== Homo sapiens RBM22 Pre-mRNA-splicing factor RBM22 [Q9NW64] (entries 1 to 229 of 687) ==

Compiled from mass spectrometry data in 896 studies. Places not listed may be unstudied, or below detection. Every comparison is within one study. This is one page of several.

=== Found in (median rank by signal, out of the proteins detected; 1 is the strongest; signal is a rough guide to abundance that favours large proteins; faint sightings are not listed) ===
  embryoid bodies	#640 of 7200 (1 study)
  Flp-In T-REx 293 cells	#730 of 8300 (1 study)
  vertebra bone marrow	#660 of 5400 (1 study)
  Merkel cell carcinoma xenograft tumor (Homo sapiens with Mus musculus)	#1100 of 11000 (1 study)
  U1 cells (Homo sapiens with Human immunodeficiency virus 1)	#990 of 6400 (1 study)
  MUTZ-3 cells	#820 of 4200 (1 study)
  SNU-C5 cells (Homo sapiens with Escherichia coli)	#1300 of 9100 (1 study)
  osteosarcoma cells	#1100 of 7100 (1 study)
  GSC456 glioblastoma stem cells	#1100 of 7000 (1 study)
  451Lu cells	#840 of 4000 (1 study)
  1BR3-hTERT cells	#1200 of 7400 (1 study)
  iPSC-derived cardioids	#910 of 4600 (1 study)
  Mast97 cells	#1300 of 8700 (1 study)
  giant cell tumor of bone cells	#1200 of 7000 (1 study)
  foreskin fibroblasts	#1200 of 7200 (1 study)
  SNU-C5 cells	#1300 of 8000 (1 study)
  NALM-6 cells	#1300 of 8100 (1 study)
  293T cells (Homo sapiens with Severe acute respiratory syndrome coronavirus 2)	#1300 of 7600 (1 study)
  brain organoids (Homo sapiens with Oropouche virus)	#1100 of 5200 (1 study)
  fibroblasts (Homo sapiens with Human betaherpesvirus 5)	#1200 of 6900 (1 study)
  pancreatic neuroendocrine neoplasm	#1200 of 7000 (1 study)
  iPSC-derived neuronal cells	#1300 of 7600 (1 study)
  MOLT-4 cells	#1100 of 5600 (2 studies, 980 to 1300)
  AC16 cells (Homo sapiens with Severe acute respiratory syndrome coronavirus 2)	#1000 of 4400 (1 study)
  acute myeloid leukemia cells	#1000 of 4300 (1 study)
  MAST109 cells	#1400 of 8700 (1 study)
  BT-549 cells	#1300 of 7000 (3 studies, 1100 to 1400)
  N/TERT-1 keratinocytes	#1300 of 6900 (1 study)
  OVCAR-8 cells	#1200 of 6300 (2 studies, 1100 to 1400)
  KCNR cells	#1500 of 8700 (1 study)
  SEM cells	#1400 of 8100 (1 study)
  Flp-In 293 cells	#1400 of 7700 (1 study)
  SK-MEL-147 cells	#1500 of 8000 (1 study)
  CHME3 cells	#1000 of 3800 (1 study)
  luminal progenitor cells	#1300 of 5800 (1 study)
  LS180 cells	#1800 of 11000 (1 study)
  iPSC-derived neural cells	#1500 of 8300 (1 study)
  CD4+CCR6+ T cells	#1200 of 5000 (1 study)
  tumor	#1400 of 6200 (1 study)
  BT-20 cells	#1600 of 8100 (1 study)
  Huh7 cells (Homo sapiens with Severe acute respiratory syndrome coronavirus 2)	#1400 of 5900 (2 studies, 1200 to 1500)
  1321N1 cells	#1900 of 11000 (1 study)
  D283 Med cells	#1800 of 9600 (1 study)
  RC-K8 cells	#1600 of 7800 (1 study)
  cervical squamous cell carcinoma cells	#1500 of 6300 (1 study)
  OCI-Ly1 cells	#1600 of 7900 (1 study)
  bone marrow mesenchymal stem cells	#1500 of 7100 (1 study)
  peripheral blood leukocytes	#1200 of 4100 (1 study)
  proximal tubular epithelial cells	#1500 of 6400 (1 study)
  BLM cells	#1600 of 7700 (1 study)
  HLE-B3 cells	#1300 of 4600 (1 study)
  HEK293 Flp-In cells	#1800 of 8400 (1 study)
  trophectoderm-like cells	#1800 of 8600 (1 study)
  SK-N-SH cells (Homo sapiens with Severe acute respiratory syndrome coronavirus 2)	#1300 of 4600 (1 study)
  CD8+ CAR-T cells	#1500 of 6400 (1 study)
  NCI-H1568 cells	#1600 of 7200 (1 study)
  fibroblasts	#1600 of 7300 (3 studies, 1600 to 2300)
  T2 cells	#1300 of 4700 (1 study)
  RPMI-8226 cells	#1500 of 6200 (2 studies, 1100 to 2000)
  PLB-985 cells	#1500 of 5900 (1 study)
  NCI-H929 cells	#1800 of 8500 (1 study)
  AMO-1 cells	#1200 of 3900 (2 studies, 740 to 1700)
  NT2 cells	#1500 of 6100 (2 studies, 1100 to 2000)
  ovarian clear cell carcinoma cells	#1500 of 6100 (1 study)
  glioma stem cells	#1800 of 8500 (2 studies, 1700 to 1900)
  MO3.13 cells	#970 of 2400 (2 studies, 940 to 1000)
  LP-1 cells	#1800 of 8100 (1 study)
  CD4+ T cells	#1700 of 7700 (3 studies, 1300 to 2800)
  JJN-3 cells	#1800 of 8400 (1 study)
  SK-MEL-2 cells	#1600 of 6600 (1 study)
  EBC-1 cells	#1700 of 7100 (1 study)
  HUVEC-CS cells	#1600 of 5900 (1 study)
  JeKo-1 cells	#1500 of 5500 (1 study)
  naive T cells	#1500 of 5400 (1 study)
  NCI-H1650 cells	#1200 of 3300 (1 study)
  Hs 578T cells	#1500 of 5600 (2 studies, 1100 to 2000)
  HAP1 cells	#1700 of 7000 (12 studies, middle half 1600 to 2200)
  T-ALL cells	#1400 of 4800 (2 studies, 1100 to 1700)
  skeletal muscle fibers	#1000 of 2400 (1 study)
  VL-17A cells	#1600 of 6100 (1 study)
  neural progenitor cells	#1800 of 7500 (2 studies, 1400 to 2200)
  Huh7 cells (Homo sapiens with SARS coronavirus)	#1700 of 6500 (1 study)
  MD55A3 cells	#1800 of 7700 (1 study)
  A431 cells	#1900 of 8000 (2 studies, 1700 to 2000)
  MCF7 and T47D cells	#1800 of 7400 (1 study)
  mobilized peripheral blood CD34+ cells	#1900 of 8300 (1 study)
  C-28/I2 cells	#1300 of 3800 (1 study)
  gastric cancer cell lines	#1800 of 7500 (1 study)
  TEX cells	#1700 of 6800 (1 study)
  293T cells	#1500 of 5400 (2 studies, 1300 to 1800)
  SW620 cells	#1700 of 6500 (5 studies, 1100 to 2400)
  RCC4 cells	#1700 of 6300 (1 study)
  A549 cells (Homo sapiens with Severe acute respiratory syndrome coronavirus 2)	#1600 of 6000 (2 studies, 1400 to 1900)
  synovial membrane	#1800 of 7000 (1 study)
  memory T cells	#1600 of 5500 (1 study)
  KYSE-270 cells	#1900 of 8300 (1 study)
  PSN1 cells	#2000 of 8900 (1 study)
  SW48 cells	#1200 of 3400 (1 study)
  TIG-3 cells	#1800 of 6700 (1 study)
  thymus	#1200 of 3100 (1 study)
  hematopoietic stem cells	#1300 of 3500 (1 study)
  OCI-AML2 cells	#1600 of 5200 (2 studies, 1200 to 1900)
  AML cells	#1700 of 5800 (4 studies, 1300 to 2700)
  skull bone marrow	#1400 of 4300 (1 study)
  retinal pigment epithelium	#1800 of 7100 (1 study)
  1411H cells	#990 of 2100 (1 study)
  SCC13 cells	#1400 of 4400 (1 study)
  SH-SY5Y cells	#1900 of 7500 (13 studies, middle half 1500 to 2300)
  mesangial cells	#1800 of 6800 (1 study)
  MEG-01 cells	#1900 of 7300 (2 studies, 1800 to 2000)
  OMM2.3 cells	#1300 of 3300 (1 study)
  NLF cells	#1300 of 3600 (1 study)
  SW1463 cells	#2100 of 8600 (1 study)
  colon organoids	#1900 of 7500 (1 study)
  SK-MEL-28 cells	#2300 of 11000 (1 study)
  GP2d cells	#1800 of 6200 (1 study)
  iPSC-derived cardiac cells	#1800 of 6800 (1 study)
  Calu-3 cells	#1900 of 7400 (2 studies, 1400 to 2400)
  Huh7 cells (Homo sapiens with MERS coronavirus)	#1900 of 6900 (1 study)
  pelvis bone marrow	#1700 of 5500 (1 study)
  T-REx-293 cells	#1900 of 7100 (2 studies)
  breast	#1700 of 5900 (1 study)
  HEK293T cells	#1700 of 5500 (41 studies, middle half 1400 to 2100)
  OPM-2 cells	#2000 of 8100 (1 study)
  neural stem cells	#2100 of 8400 (2 studies, 1400 to 2800)
  LGG275 astrocytoma cells	#1600 of 5300 (1 study)
  SIG-M5 cells	#1700 of 5800 (1 study)
  Hep3B2.1-7 cells	#1900 of 6600 (1 study)
  HEL cells	#1700 of 5500 (1 study)
  Jurkat cells	#1800 of 6300 (16 studies, middle half 1700 to 2200)
  NBL-S cells	#1400 of 3900 (1 study)
  H9 embryonic stem cells	#1600 of 4600 (1 study)
  NCI-H1975 cells	#2100 of 7900 (1 study)
  LS174T cells	#1600 of 4700 (2 studies, 1400 to 1800)
  Kasumi-1 cells	#1600 of 4500 (3 studies, 1300 to 2100)
  SKOV3-IP1 cells	#1800 of 6300 (1 study)
  VM-Cub-1 cells	#1100 of 2400 (1 study)
  PNT1A cells	#1700 of 5300 (1 study)
  HEK293 cells	#1800 of 6100 (43 studies, middle half 1400 to 2100)
  HK-2 cells (Homo sapiens with Severe acute respiratory syndrome coronavirus 2)	#1500 of 4300 (1 study)
  RH36 cells	#1500 of 4300 (1 study)
  EA.hy926 cells	#2100 of 7900 (2 studies, 1700 to 2500)
  U937 cells	#1700 of 5400 (6 studies, 900 to 2300)
  HMy2.C1R cells	#2100 of 7700 (1 study)
  cancer cell lines	#2000 of 6900 (2 studies, 860 to 3100)
  Calu-3 cells (Homo sapiens with Severe acute respiratory syndrome coronavirus 2)	#2100 of 7400 (4 studies, 1300 to 2800)
  induced pluripotent stem cells	#2100 of 7500 (16 studies, middle half 1800 to 2300)
  T24 cells	#2100 of 7700 (2 studies, 1500 to 2700)
  OV231 cells	#2000 of 7200 (1 study)
  SNU-423 cells	#2000 of 6600 (1 study)
  RKO cells	#1800 of 5600 (8 studies, middle half 1600 to 2300)
  breast cell lines	#1200 of 2300 (1 study)
  DLD-1 cells	#1500 of 3800 (9 studies, middle half 1300 to 2400)
  THP-1 cells	#1900 of 5900 (12 studies, middle half 1700 to 1900)
  prostate cancer cells	#2200 of 8400 (2 studies)
  QBI-293 cells	#2000 of 7000 (1 study)
  vertebra	#1800 of 5700 (1 study)
  peripheral blood leukemia cells	#1800 of 5600 (3 studies, 1800 to 2200)
  peripheral blood mononuclear cells	#1900 of 6100 (4 studies, 1700 to 3400)
  midbrain organoids	#2000 of 6300 (1 study)
  SW1710 cells	#1200 of 2500 (1 study)
  osteoblasts	#2100 of 7100 (1 study)
  LUHMES cells	#1700 of 4700 (2 studies, 1500 to 1900)
  MCF-7 cells	#2000 of 6400 (21 studies, middle half 1400 to 2600)
  OECM-1 cells	#2000 of 6700 (1 study)
  embryonic stem cells	#2100 of 7100 (6 studies, 1400 to 2600)
  peripheral blood AML blasts	#1900 of 5500 (1 study)
  PEO1 cells	#2000 of 6300 (1 study)
  medulloblastoma tumor	#2300 of 8300 (1 study)
  A375R cells	#1900 of 5600 (1 study)
  medulloblastoma	#2200 of 7700 (2 studies)
  KM12L4a cells	#1900 of 5600 (1 study)
  OKF6/TERT1 cells	#1600 of 4100 (1 study)
  colorectal cancer organoids	#2000 of 6200 (3 studies, 1700 to 3500)
  chronic lymphocytic leukemia cells	#1600 of 3800 (3 studies, 1400 to 1600)
  Mono-Mac-6 cells	#1900 of 6000 (1 study)
  A-498 cells	#2200 of 7400 (1 study)
  leukemic stem/progenitor cells	#2200 of 7800 (1 study)
  Caco-2 cells	#1800 of 5200 (5 studies, 300 to 3300)
  MIA PaCa-2 cells	#2000 of 6100 (9 studies, middle half 1900 to 2300)
  MEL202 R625G-DEG cells	#2300 of 7900 (1 study)
  kidney tubular epithelial cells	#2400 of 9200 (1 study)
  HFFF2 cells (Homo sapiens with Human betaherpesvirus 5)	#2100 of 6800 (1 study)
  Huh7 cells	#2200 of 7300 (10 studies, middle half 1800 to 2500)
  K562 cells	#2000 of 6200 (20 studies, middle half 1800 to 2300)
  monocytes	#1600 of 3900 (1 study)
  UM-UC-3 cells	#1700 of 4100 (2 studies)
  skin tumor	#2100 of 6500 (1 study)
  Ramos cells	#1700 of 4500 (5 studies, 1400 to 3800)
  HaCaT cells (Homo sapiens with Human alphaherpesvirus 1)	#2000 of 5800 (1 study)
  NCI-H660 cells	#2500 of 9500 (1 study)
  OCI-AML5 cells	#2000 of 5900 (1 study)
  imBMEP-A cells	#1500 of 3500 (1 study)
  coronary artery endothelial cells	#1800 of 4800 (2 studies, 1400 to 2200)
  MV4-11 cells	#2100 of 6300 (6 studies, 1300 to 2300)
  mammary epithelial and breast cancer cell lines	#1700 of 4300 (1 study)
  HSMM-C3 cells	#1700 of 4100 (1 study)
  A1847 cells	#1700 of 4400 (1 study)
  mesenchymal stem cells	#2200 of 6900 (2 studies, 1000 to 3300)
  Caco-2 cells (Homo sapiens with Severe acute respiratory syndrome coronavirus 2)	#1900 of 5100 (4 studies, 1000 to 2700)
  PL-21 cells	#2000 of 5700 (1 study)
  KMS-34 cells	#1800 of 4700 (1 study)
  HEK293T cells (Homo sapiens with Severe acute respiratory syndrome coronavirus 2)	#1900 of 5200 (1 study)
  cerebral organoids	#2100 of 6100 (7 studies, 1300 to 3100)
  induced regulatory T cells	#1600 of 3500 (1 study)
  MM.1S cells	#2000 of 5600 (8 studies, middle half 1500 to 2200)
  A549 cells	#2200 of 6900 (21 studies, middle half 1900 to 3100)
  kidney	#2100 of 6400 (1 study)
  lung adenocarcinoma cells	#2200 of 7100 (2 studies, 1900 to 2600)
  RS4;11 cells	#2000 of 5800 (1 study)
  patient-derived glioblastoma cells	#1700 of 4100 (1 study)
  ventricular zone	#1400 of 2600 (1 study)
  HPB-ALL cells	#1500 of 3200 (1 study)
  SD-1 cells	#2000 of 5700 (1 study)
  NCI-H23 cells	#2100 of 6100 (2 studies, 1200 to 3000)
  SW480 cells	#2200 of 6700 (8 studies, middle half 1400 to 2700)
  H441 cells	#2400 of 7600 (3 studies, 1400 to 2800)
  RMG-1 cells	#1400 of 2500 (1 study)
  A375 cells	#2100 of 6000 (13 studies, middle half 1800 to 2600)
  iPSC-derived macrophages	#2600 of 9100 (1 study)
  OVCAR-3 cells	#2500 of 8700 (2 studies, 2500 to 2600)
  SUM159PT cells	#2000 of 5600 (5 studies, 1400 to 3400)
  MDA-MB-435 cells	#1200 of 2000 (1 study)
  pelvis	#2000 of 5400 (1 study)
  colorectal tumor	#2700 of 10000 (1 study)
  fibroblasts (Homo sapiens with Murine respirovirus)	#2400 of 7300 (1 study)
  EOL-1 cells	#2100 of 5900 (1 study)
  neuroblastoma cells	#1400 of 2700 (2 studies, 1100 to 1800)
  SF188 cells	#1400 of 2800 (1 study)